Title: MXAN_5727 Uncharacterized protein, Myxococcus xanthus

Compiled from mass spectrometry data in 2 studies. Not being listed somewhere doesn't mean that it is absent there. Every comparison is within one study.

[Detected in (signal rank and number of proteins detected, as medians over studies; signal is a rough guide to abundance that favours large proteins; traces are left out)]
  cultured cells	#1200 of 4500 (2 studies, 920 to 1500)

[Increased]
  exponentially growing suspension cultures of Myxococcus xanthus DK1622 in CTT medium | ddiA deletion vs wild type | 1.9x (n=4)
  exponentially growing suspension cultures of Myxococcus xanthus DK1622 in CTT medium | ddiA deletion vs wild type, both treated with mitomycin C for 5 h | 1.6x (n=4)